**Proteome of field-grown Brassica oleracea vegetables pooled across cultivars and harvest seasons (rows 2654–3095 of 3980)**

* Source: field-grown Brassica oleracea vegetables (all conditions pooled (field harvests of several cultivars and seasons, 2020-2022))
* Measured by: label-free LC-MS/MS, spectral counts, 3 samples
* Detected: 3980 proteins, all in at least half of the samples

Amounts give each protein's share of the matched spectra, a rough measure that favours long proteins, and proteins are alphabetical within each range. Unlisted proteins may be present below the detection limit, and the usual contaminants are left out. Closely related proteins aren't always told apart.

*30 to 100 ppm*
aldolase like (Bo1g037520.1); Bo1g118900.1; Bo2g013180.1; Bo2g021890.1; Bo3g005340.1; phosphate transporter 3 (Bo3g009570.1); Bo3g023850.1; photosystem II reaction center protein D (Bo3g092010.1); Uncharacterized protein (Bo3g141440.1); Bo4g012780.1; Bo4g027060.1; Tubulin beta chain (Bo4g039350.1); Bo4g107870.1; Bo4g108080.1; Peptidylprolyl isomerase (Bo4g120400.1); Bo4g125590.1; alpha/beta-Hydrolases superfamily protein (Bo4g191750.1); Bo5g007530.1; Protein of unknown function, DUF642 (Bo5g061140.1); multidrug resistance-associated protein 7 (Bo5g132920.1); N-terminal nucleophile aminohydrolases (Ntn hydrolases) superfamily protein (Bo6g053700.1); Uncharacterized protein (Bo6g070060.1); Bo6g095780.1; Bo6g106690.1; Uncharacterized protein (Bo7g064820.1); NADPH:quinone oxidoreductase (Bo7g090900.1); CTP synthase (Bo7g107100.1); Glucose-1-phosphate adenylyltransferase family protein (Bo7g119310.1); ATP-dependent Clp protease proteolytic subunit (Bo8g061370.1); Coiled-coil domain-containing protein SCD2 (Bo8g077320.1).
Bo8g091280.1; Protein of unknown function (DUF2012) (Bo8g099230.1); Ribosomal RNA adenine dimethylase family protein (Bo8g118100.1); Uncharacterized protein (Bo9g017700.1); Bo9g018950.1; Bo9g166040.1; dicarboxylate transporter 1 (Bo9g169290.1); nuclear-encoded CLP protease P7 (Bo9g174640.1); Bo9g177510.1; uncharacterized protein LOC106292438 (XP_013583478.1); uncharacterized protein LOC106292532 (XP_013583592.1); ATPase ASNA1 homolog 2 (XP_013583658.1); 60S ribosomal protein L35-1-like (XP_013583960.1); V-type proton ATPase subunit G1 (XP_013585647.1); callose synthase 9 (XP_013585744.1); dnaJ homolog subfamily C member 2 (XP_013585869.1); bifunctional aspartokinase/homoserine dehydrogenase 1, chloroplastic (XP_013585996.1); MAR-binding filament-like protein 1 (XP_013586166.1); acyl-coenzyme A oxidase 3, peroxisomal (XP_013586587.1); protein IQ-DOMAIN 32-like isoform X1 (XP_013586595.1); alpha-dioxygenase 1-like isoform X1 (XP_013586677.1); probable methyltransferase PMT20 (XP_013586729.1); pentatricopeptide repeat-containing protein At1g15480, mitochondrial isoform X1 (XP_013586748.1); nitrile-specifier protein 1-like (XP_013587058.1); 6-phosphofructo-2-kinase/fructose-2,6-bisphosphatase-like isoform X1 (XP_013587216.1); TPR repeat-containing thioredoxin TDX (XP_013587741.1); UDP-N-acetylglucosamine--N-acetylmuramyl-(pentapeptide) pyrophosphoryl-undecaprenol N-acetylglucosamine transferase (XP_013587815.1); protein-tyrosine-phosphatase PTP1 (XP_013587820.1); beta-D-glucopyranosyl abscisate beta-glucosidase-like (XP_013588314.1); cytosolic sulfotransferase 18 (XP_013588475.1).
uncharacterized protein LOC106297073 (XP_013588810.1); signal peptidase complex catalytic subunit SEC11C-like (XP_013590017.1); nuclear-pore anchor (XP_013591306.1); oligouridylate-binding protein 1A (XP_013591756.1); inter-alpha-trypsin inhibitor heavy chain H5 (XP_013592127.1); DNA-directed RNA polymerases II, IV and V subunit 3 (XP_013592961.1); glucuronoxylan 4-O-methyltransferase 1-like (XP_013593054.1); cathepsin B-like (XP_013593173.1); probable carboxylesterase SOBER1-like isoform X1 (XP_013593386.1); prolyl 4-hydroxylase 5-like (XP_013593684.1); eukaryotic translation initiation factor 1A-like (XP_013593788.1); uncharacterized protein LOC106302124 (XP_013594098.1); coatomer subunit alpha-1-like (XP_013595194.1); endo-1,3 (XP_013595274.1); (S)-ureidoglycine aminohydrolase (XP_013595482.1); probable pectinesterase/pectinesterase inhibitor 44 isoform X1 (XP_013595613.1); uncharacterized protein LOC106303990 (XP_013595807.1); haloacid dehalogenase-like hydrolase domain-containing protein 3 (XP_013596867.1); syntaxin-22 (XP_013597690.1); glutathione gamma-glutamylcysteinyltransferase 1 (XP_013598130.1); vacuolar protein-sorting-associated protein 11 homolog (XP_013598167.1); ADP-ribosylation factor GTPase-activating protein AGD12 isoform X1 (XP_013598366.1); vacuolar protein sorting-associated protein 35A (XP_013599008.1); uncharacterized protein At4g28440-like (XP_013599119.1); serine/threonine-protein kinase SRK2I (XP_013599325.1); pectin acetylesterase 6 (XP_013599574.1); serine/threonine protein phosphatase 2A 55 kDa regulatory subunit B beta isoform-like isoform X1 (XP_013599580.1); putative glucose-6-phosphate 1-epimerase (XP_013600073.1); copper chaperone for superoxide dismutase, chloroplastic/cytosolic (XP_013600182.1); xaa-Pro dipeptidase (XP_013600230.1).
protein NLRC3-like (XP_013600366.1); KDEL-tailed cysteine endopeptidase CEP3 (XP_013600665.1); peroxidase 3 (XP_013600777.1); monosaccharide-sensing protein 2 (XP_013601181.1); prohibitin-2, mitochondrial-like (XP_013601992.1); eukaryotic translation initiation factor 4E-1 (XP_013602062.1); peptidyl-prolyl cis-trans isomerase CYP21-2 (XP_013602277.1); 25.3 kDa vesicle transport protein-like (XP_013602441.1); LOW QUALITY PROTEIN: glucan endo-1,3-beta-glucosidase, acidic isoform-like (XP_013602465.1); methionine aminopeptidase 2B-like (XP_013604199.1); UBP1-associated protein 2A (XP_013604447.1); cryptochrome-2-like (XP_013604570.1); 116 kDa U5 small nuclear ribonucleoprotein component-like (XP_013604760.1); TBC1 domain family member 9B (XP_013604777.1); probable H/ACA ribonucleoprotein complex subunit 1 (XP_013604960.1); aquaporin PIP2-1 (XP_013605172.1); H/ACA ribonucleoprotein complex subunit 3-like protein (XP_013605588.1); 15 kDa selenoprotein-like (XP_013605594.1); tRNA (cytosine(34)-C(5))-methyltransferase-like (XP_013605752.1); uncharacterized protein LOC106312773 (XP_013605869.1); abscisic acid receptor PYR1-like isoform X1 (XP_013605903.1); CDK5RAP3-like protein (XP_013606284.1); nitrilase-like protein 2 (XP_013606453.1); hydroxymethylglutaryl-CoA synthase (XP_013606454.1); zinc finger protein ZPR1 (XP_013606543.1); spermine synthase (XP_013606576.1); serine/threonine-protein phosphatase PP1 isozyme 2-like (XP_013606628.1); splicing factor U2AF-associated protein 2 (XP_013606680.1); reticulon-like protein B3 (XP_013606779.1); histone H2B.11 (XP_013606787.1).
thylakoid lumenal 17.4 kDa protein, chloroplastic (XP_013606857.1); beta-amylase 2, chloroplastic (XP_013606893.1); uncharacterized protein LOC106315505 (XP_013608702.1); polygalacturonase inhibitor 1-like (XP_013608775.1); short-chain dehydrogenase/reductase SDRA (XP_013608863.1); probable polyamine oxidase 5 (XP_013609777.1); prohibitin-1, mitochondrial (XP_013609960.1); pentatricopeptide repeat-containing protein At3g13160, mitochondrial (XP_013611002.1); protein RETICULATA-RELATED 4 (XP_013611223.1); uncharacterized protein LOC106318093 (XP_013611397.1); transcription initiation factor TFIID subunit 15b (XP_013611403.1); probable histone H2A.2 (XP_013611607.1); sodium/hydrogen exchanger 7 (XP_013611678.1); homoserine dehydrogenase isoform X1 (XP_013611689.1); protein transport protein SEC23 (XP_013611816.1); exocyst complex component EXO70A1 (XP_013611868.1); phospholipase D gamma 1 (XP_013611906.1); uncharacterized protein LOC106318555 (XP_013612033.1); putative endo-1,3(4)-beta-glucanase 2 (XP_013612153.1); serine--glyoxylate aminotransferase (XP_013612401.1); protein MODIFIER OF SNC1 11-like (XP_013612618.1); photosystem I reaction center subunit II-1, chloroplastic (XP_013612696.1); isocitrate dehydrogenase (XP_013612968.1); probable calcium-binding protein CML50 (XP_013613022.1); probable 2-carboxy-D-arabinitol-1-phosphatase isoform X1 (XP_013613467.1); probable LRR receptor-like serine/threonine-protein kinase At1g53430 (XP_013613493.1); cysteine--tRNA ligase 2, cytoplasmic-like (XP_013613724.1); protein CHAPERONE-LIKE PROTEIN OF POR1, chloroplastic-like, partial (XP_013613819.1); probable carboxylesterase 13 (XP_013614458.1); eukaryotic initiation factor 4A-3 isoform X1 (XP_013614964.1).
CCR4-NOT transcription complex subunit 10 isoform X1 (XP_013615058.1); mitochondrial carnitine/acylcarnitine carrier-like protein (XP_013615205.1); uncharacterized protein LOC106322088 (XP_013615719.1); armadillo repeat-containing protein 6 (XP_013615921.1); aspartate aminotransferase-like (XP_013615992.1); SKP1-like protein 1A (XP_013616229.1); 40S ribosomal protein S6-1 (XP_013616337.1); uncharacterized protein LOC106322944 (XP_013616549.1); probable signal peptidase complex subunit 1 (XP_013617108.1); UPF0725 protein At4g29550-like (XP_013618185.1); peptide methionine sulfoxide reductase (XP_013619504.1); probable calcium-binding protein CML20 (XP_013620393.1); LOW QUALITY PROTEIN: probable alpha,alpha-trehalose-phosphate synthase (XP_013620451.1); clathrin interactor EPSIN 1 (XP_013621255.1); REF/SRPP-like protein At1g67360 (XP_013621474.1); 4-hydroxy-tetrahydrodipicolinate reductase 1, chloroplastic (XP_013622016.1); E3 ubiquitin-protein ligase RING1-like (XP_013622641.1); lysM domain-containing GPI-anchored protein 2-like (XP_013623132.1); peptidyl-prolyl cis-trans isomerase CYP21-4-like (XP_013623369.1); apyrase 2-like (XP_013623822.1); UPF0603 protein At1g54780, chloroplastic (XP_013624374.1); acylamino-acid-releasing enzyme (XP_013624998.1); uncharacterized protein LOC106331438 isoform X2 (XP_013625248.1); alpha-galactosidase 1-like isoform X1 (XP_013625256.1); hevein-like preproprotein (XP_013625658.1); uncharacterized protein LOC106331956 (XP_013625853.1); mitogen-activated protein kinase 3 (XP_013627827.1); translocon-associated protein subunit beta-like (XP_013628019.1); proteasome activator subunit 4 (XP_013628213.1); rubisco accumulation factor 2, chloroplastic (XP_013628275.1).
ankyrin-1-like (XP_013628377.1); syntaxin-121 isoform X1 (XP_013628468.1); proteasome-associated protein ECM29 homolog isoform X1 (XP_013628725.1); aspartic proteinase CDR1-like (XP_013628743.1); chlorophyll a-b binding protein 4, chloroplastic (XP_013628874.1); N-terminal kinase-like protein (XP_013628906.1); regulator of nonsense transcripts UPF2 (XP_013629078.1); short-chain type dehydrogenase/reductase-like (XP_013629131.1); uncharacterized protein LOC106335437 (XP_013629412.1); cytochrome c oxidase subunit 6a, mitochondrial (XP_013629653.1); non-specific lipid-transfer protein 3-like (XP_013629826.1); eukaryotic initiation factor 4A-1-like (XP_013630126.1); protein SGT1 homolog B isoform X1 (XP_013630140.1); restin homolog (XP_013630569.1); uncharacterized protein LOC106336333 (XP_013630591.1); lipoamide acyltransferase component of branched-chain alpha-keto acid dehydrogenase complex, mitochondrial (XP_013630714.1); glycine cleavage system H protein 2, mitochondrial (XP_013630904.1); PTI1-like tyrosine-protein kinase 2 isoform X1 (XP_013631020.1); histone deacetylase complex subunit SAP18 (XP_013631178.1); ras-related protein RABA5c-like (XP_013631313.1); dynamin-related protein 1E-like isoform X1 (XP_013631449.1); 50S ribosomal protein L27, chloroplastic (XP_013631659.1); cysteine-rich repeat secretory protein 11 isoform X1 (XP_013631780.1); selenoprotein H isoform X1 (XP_013631925.1); peptidyl-prolyl cis-trans isomerase FKBP16-3, chloroplastic (XP_013632134.1); pentatricopeptide repeat-containing protein At3g02650, mitochondrial (XP_013633437.1); 50S ribosomal protein L1 (XP_013633526.1); uncharacterized protein LOC106339338 (XP_013633583.1); defensin-like protein 197 (XP_013634247.1); peroxidase 30 (XP_013635956.1).
probable NADH dehydrogenase [ubiquinone] 1 alpha subcomplex subunit 12 (XP_013636103.1); mitochondrial import inner membrane translocase subunit TIM10 (XP_013636138.1); pumilio homolog 1 (XP_013636391.1); long chain acyl-CoA synthetase 1 (XP_013636456.1); ferredoxin-dependent glutamate synthase 2, chloroplastic isoform X1 (XP_013636492.1); translation initiation factor eIF-2B subunit delta (XP_013636582.1); probable inactive receptor kinase At2g26730 (XP_013636631.1); vesicle-associated membrane protein 722 (XP_013636697.1); probable sucrose-phosphatase 2 (XP_013636968.1); uncharacterized protein At5g06450-like (XP_013636996.1); protein CutA, chloroplastic (XP_013637243.1); LOW QUALITY PROTEIN: cysteine synthase, chloroplastic/chromoplastic (XP_013637296.1); S-adenosylmethionine synthase 2-like (XP_013637321.1); cytosolic enolase 3 (XP_013637357.1); protein TRIGALACTOSYLDIACYLGLYCEROL 4, chloroplastic (XP_013637396.1); SUMO-activating enzyme subunit 2-like (XP_013637596.1); phospholipase A-2-activating protein (XP_013637928.1); wound-induced basic protein (XP_013637975.1); aldose 1-epimerase (XP_013638286.1).

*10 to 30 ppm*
Bo1g019200.1; Zn-dependent exopeptidases superfamily protein (Bo1g055410.1); alpha/beta-Hydrolases superfamily protein (Bo1g086260.1); T-complex protein 1 subunit delta (Bo1g117750.1); Reticulon-like protein (Bo1g144020.1); Rubisco methyltransferase family protein (Bo1g147220.1); Bo1g147450.1; Bo2g022040.1; Bo2g024130.1; Non-specific serine/threonine protein kinase (Bo2g147720.1); Uncharacterized protein (Bo3g027300.1); Bo3g028600.1; Lysine--tRNA ligase (Bo3g064500.1); DEA(D/H)-box RNA helicase family protein (Bo3g184750.1); FUNCTIONS IN: molecular_function unknown (Bo3g185850.1); sister-chromatid cohesion protein 3 (Bo4g002210.1); unknown protein (Bo4g025160.1).
Bo5g005270.1; Bo5g017730.1; Bo5g037510.1; MMS ZWEI homologue 1 (Bo5g039370.1); Bo5g068160.1; Uncharacterized protein (Bo5g085060.1); SNARE-like superfamily protein (Bo6g010580.1); Bo7g056280.1; DNA-binding storekeeper protein-related transcriptional regulator (Bo7g093330.1); Bo7g109850.1; Uncharacterized protein (Bo8g077280.1); Nucleotide/sugar transporter family protein (Bo8g108840.1); Bo9g022630.1; Aldolase-type TIM barrel family protein (Bo9g028960.1); Tetratricopeptide repeat (TPR)-like superfamily protein (Bo9g136990.1); Bo9g175700.1; mitochondrial outer membrane protein porin 1-like (XP_013583629.1).
proteasome assembly chaperone 2 (XP_013583914.1); monothiol glutaredoxin-S12, chloroplastic-like (XP_013584128.1); GPI ethanolamine phosphate transferase 1 (XP_013585644.1); serine/threonine-protein phosphatase 6 regulatory subunit 3 (XP_013586197.1); plastidial pyruvate kinase 3, chloroplastic (XP_013586300.1); starch synthase 2, chloroplastic/amyloplastic-like (XP_013586500.1); probable acyl-activating enzyme 1, peroxisomal (XP_013586658.1); uncharacterized protein LOC106295336 (XP_013586664.1); nascent polypeptide-associated complex subunit alpha-like protein 1 (XP_013586724.1); beta-glucosidase-like SFR2, chloroplastic (XP_013587293.1); hexokinase-3 (XP_013587770.1); inosine-5'-monophosphate dehydrogenase 1 (XP_013587950.1); COP9 signalosome complex subunit 1 (XP_013587953.1); uncharacterized protein LOC106296448 (XP_013588036.1); methylthioribose kinase (XP_013588125.1); 26S proteasome non-ATPase regulatory subunit 14 (XP_013588128.1); coatomer subunit beta'-1 isoform X1 (XP_013589773.1).
NADH dehydrogenase [ubiquinone] 1 beta subcomplex subunit 2 (XP_013590224.1); uncharacterized protein LOC106298711 (XP_013590308.1); phospholipase D alpha 2 (XP_013591421.1); trafficking protein particle complex subunit 2 (XP_013591454.1); palmitoyl-protein thioesterase 3 (XP_013591690.1); glucuronoxylan 4-O-methyltransferase 3 (XP_013591788.1); UBP1-associated protein 2C (XP_013591932.1); exocyst complex component SEC3A (XP_013592335.1); succinate dehydrogenase subunit 5, mitochondrial (XP_013592426.1); transmembrane ascorbate ferrireductase 1 (XP_013593006.1); acid phosphatase 1 (XP_013593163.1); tetratricopeptide repeat protein 38-like isoform X1 (XP_013593723.1); superoxide dismutase (XP_013593898.1); uncharacterized protein LOC106302126 (XP_013594101.1); high mobility group B protein 3-like (XP_013595429.1); probable dolichol-phosphate mannosyltransferase (XP_013595585.1); NADH-ubiquinone oxidoreductase 20.9 kDa subunit-like (XP_013595662.1).
fatty acyl-CoA reductase 3 (XP_013596623.1); T-complex protein 1 subunit epsilon (XP_013597933.1); protein pleiotropic regulatory locus 1 isoform X1 (XP_013598025.1); serine/threonine-protein phosphatase PP1 (XP_013598186.1); EH domain-containing protein 1 (XP_013598487.1); nudix hydrolase 7-like (XP_013598620.1); leucine-rich repeat extensin-like protein 6 (XP_013598922.1); UDP-glycosyltransferase 73B5 (XP_013599004.1); cytochrome P450 71B26-like (XP_013599442.1); 50S ribosomal protein L18, chloroplastic (XP_013599742.1); dnaJ protein ERDJ3B (XP_013600229.1); mediator of RNA polymerase II transcription subunit 36a (XP_013600301.1); sufE-like protein 1, chloroplastic/mitochondrial (XP_013600440.1); alcohol dehydrogenase-like 4 (XP_013600546.1); bet1-like SNARE 1-1 (XP_013602502.1); signal recognition particle 9 kDa protein (XP_013603677.1); high mobility group B protein 2 (XP_013604083.1).
glycine-rich RNA-binding protein 6, mitochondrial-like (XP_013604135.1); ADP-ribosylation factor-like protein 5 (XP_013605282.1); methionine--tRNA ligase, chloroplastic/mitochondrial (XP_013605341.1); calreticulin-3 isoform X2 (XP_013605494.1); serine/threonine protein phosphatase 2A 55 kDa regulatory subunit B beta isoform isoform X1 (XP_013605567.1); cytochrome P450 97B3, chloroplastic (XP_013605918.1); NEDD8-activating enzyme E1 catalytic subunit (XP_013606054.1); signal recognition particle 54 kDa protein, chloroplastic (XP_013606306.1); receptor-like kinase TMK4 (XP_013606721.1); uncharacterized protein At5g49945 (XP_013606904.1); protein SPIRAL1-like (XP_013607102.1); pheophorbide a oxygenase, chloroplastic (XP_013607539.1); elongation factor Tu, mitochondrial (XP_013608664.1); putative transferase At4g12130, mitochondrial (XP_013608842.1); nascent polypeptide-associated complex subunit alpha-like protein 3 (XP_013609050.1); L-ascorbate oxidase homolog (XP_013609451.1); protein CROWDED NUCLEI 4-like (XP_013611140.1).
trafficking protein particle complex subunit 8-like isoform X1 (XP_013611145.1); calcium-dependent protein kinase 12-like (XP_013611205.1); phosducin-like protein 3 (XP_013611467.1); transducin beta-like protein 2 isoform X1 (XP_013611478.1); succinate dehydrogenase [ubiquinone] iron-sulfur subunit 1, mitochondrial-like (XP_013611676.1); transmembrane 9 superfamily member 11 (XP_013611714.1); protein TIC 100 (XP_013611737.1); beta-adaptin-like protein A (XP_013611896.1); G-type lectin S-receptor-like serine/threonine-protein kinase At2g19130 (XP_013611907.1); THO complex subunit 4B-like (XP_013612080.1); chaperonin 60 subunit beta 3, chloroplastic (XP_013612106.1); uncharacterized protein LOC106318923 isoform X1 (XP_013612549.1); probable inactive purple acid phosphatase 29 (XP_013612752.1); hexokinase-1-like (XP_013612765.1); UDP-glucose 6-dehydrogenase 3-like (XP_013612823.1); COX assembly mitochondrial protein 2 (XP_013613090.1); TLD domain-containing protein 1 (XP_013613288.1).
serine/threonine-protein kinase BLUS1-like isoform X1 (XP_013613367.1); C2 domain-containing protein At1g63220 (XP_013613904.1); splicing factor 3A subunit 3 (XP_013614275.1); proline synthase co-transcribed bacterial homolog protein (XP_013614395.1); mitogen-activated protein kinase kinase 2 (XP_013615030.1); actin-depolymerizing factor 4 (XP_013615121.1); fe(3+)-Zn(2+) purple acid phosphatase 12 (XP_013615130.1); lipoxygenase 2, chloroplastic-like, partial (XP_013615133.1); cysteine proteinase inhibitor 1 (XP_013615840.1); uncharacterized protein LOC106322559 (XP_013616071.1); protein RAE1 (XP_013616091.1); probable histone-arginine methyltransferase 1.4 isoform X1 (XP_013616173.1); FACT complex subunit SSRP1 (XP_013618114.1); 28 kDa heat- and acid-stable phosphoprotein (XP_013618169.1); FAD synthase-like (XP_013618518.1); pyruvate decarboxylase 4 (XP_013618619.1); uncharacterized protein LOC106325157 (XP_013618635.1).
protein EXPORTIN 1A (XP_013620485.1); ATP-dependent (S)-NAD(P)H-hydrate dehydratase isoform X2 (XP_013620543.1); probable alanine--tRNA ligase, chloroplastic isoform X1 (XP_013620559.1); uncharacterized protein At1g32220, chloroplastic isoform X1 (XP_013620807.1); endoglucanase 10 (XP_013621154.1); tubulin alpha-3 chain-like isoform X1 (XP_013621196.1); acetolactate synthase small subunit 1, chloroplastic (XP_013621211.1); sucrose-phosphate synthase 1-like (XP_013621317.1); hsp70-Hsp90 organizing protein 3 (XP_013621322.1); mitochondrial Rho GTPase 1-like (XP_013621460.1); proline--tRNA ligase, chloroplastic/mitochondrial (XP_013621560.1); alpha-L-arabinofuranosidase 1-like (XP_013622024.1); peroxisome biogenesis protein 22-like (XP_013622423.1); translocase of chloroplast 34, chloroplastic-like (XP_013622561.1); binding partner of ACD11 1-like isoform X1 (XP_013622729.1); probable xyloglucan endotransglucosylase/hydrolase protein 6 (XP_013622781.1); LOW QUALITY PROTEIN: receptor protein kinase-like protein At4g34220 (XP_013622979.1).
COP9 signalosome complex subunit 2-like (XP_013625157.1); uncharacterized protein At5g06450 (XP_013625263.1); protein BOBBER 1-like (XP_013625280.1); protein FLUORESCENT IN BLUE LIGHT, chloroplastic-like (XP_013625307.1); probable SAL3 phosphatase (XP_013625366.1); ubiquitin thioesterase otubain-like (XP_013625411.1); E3 ubiquitin-protein ligase KEG isoform X1 (XP_013625507.1); putative H/ACA ribonucleoprotein complex subunit 1-like protein 1 (XP_013625808.1); acyl-CoA-binding domain-containing protein 4-like isoform X1 (XP_013626105.1); probable UDP-arabinopyranose mutase 4 isoform X1 (XP_013626366.1); nuclear pore complex protein NUP1 (XP_013627964.1); uncharacterized protein LOC106334447 isoform X1 (XP_013628181.1); histone acetyltransferase type B catalytic subunit (XP_013628293.1); signal recognition particle 14 kDa protein-like (XP_013628502.1); T-complex protein 1 subunit epsilon-like (XP_013628539.1); isoflavone reductase homolog (XP_013629017.1); protein VACUOLELESS1 (XP_013629049.1).
serine--glyoxylate aminotransferase-like (XP_013629052.1); sphingosine-1-phosphate lyase (XP_013629288.1); ubiquitin carboxyl-terminal hydrolase 13-like isoform X1 (XP_013629344.1); fructose-1,6-bisphosphatase, cytosolic (XP_013629402.1); DEAD-box ATP-dependent RNA helicase 8-like (XP_013629570.1); ethanolamine-phosphate cytidylyltransferase-like (XP_013630090.1); ubiquitin carboxyl-terminal hydrolase 14-like (XP_013630199.1); calcium-dependent protein kinase 4 (XP_013630292.1); nucleobase-ascorbate transporter 3 (XP_013630389.1); dolichyl-diphosphooligosaccharide--protein glycosyltransferase subunit STT3A-like (XP_013630524.1); XP_013631067.1; UDP-D-apiose/UDP-D-xylose synthase 1 (XP_013631129.1); protein CURVATURE THYLAKOID 1B, chloroplastic-like (XP_013631260.1); bifunctional L-3-cyanoalanine synthase/cysteine synthase C1, mitochondrial (XP_013631344.1); protein DJ-1 homolog A-like (XP_013631458.1); ATPase family AAA domain-containing protein 3 (XP_013631651.1); protein usf-like (XP_013631653.1).
ethanolamine-phosphate cytidylyltransferase (XP_013631934.1); multiple organellar RNA editing factor 6, mitochondrial-like (XP_013631968.1); uncharacterized protein LOC106337598 (XP_013632158.1); 40S ribosomal protein S10-2 (XP_013633563.1); thiocyanate methyltransferase 1 isoform X2 (XP_013633857.1); lactoylglutathione lyase (XP_013633924.1); haloacid dehalogenase-like hydrolase domain-containing protein 3 (XP_013635165.1); BTB/POZ and MATH domain-containing protein 4 (XP_013635324.1); uncharacterized protein At3g49720-like isoform X1 (XP_013635898.1); 50S ribosomal protein L1, chloroplastic (XP_013636072.1); U5 small nuclear ribonucleoprotein 40 kDa protein-like (XP_013636111.1); clathrin interactor EPSIN 2-like (XP_013636213.1); 1,4-alpha-glucan-branching enzyme 2-1, chloroplastic/amyloplastic (XP_013636223.1); DUF21 domain-containing protein At4g14240 (XP_013636273.1); vacuolar protein sorting-associated protein 32 homolog 2-like (XP_013636314.1); ABC transporter F family member 4-like (XP_013636625.1); uroporphyrinogen decarboxylase 2, chloroplastic (XP_013637636.1).
methylenetetrahydrofolate reductase 2 (XP_013637640.1); inositol hexakisphosphate and diphosphoinositol-pentakisphosphate kinase-like isoform X1 (XP_013637754.1); protein TRI1 (XP_013637779.1); aldehyde dehydrogenase 22A1 (XP_013637919.1); 23.6 kDa heat shock protein, mitochondrial (XP_013638033.1); putative methyltransferase At1g22800 (XP_013638547.1); aspartate-semialdehyde dehydrogenase-like (XP_013638631.1); nucleolin 2 isoform X1 (XP_013638659.1); protein BUD31 homolog 1 (XP_013639795.1).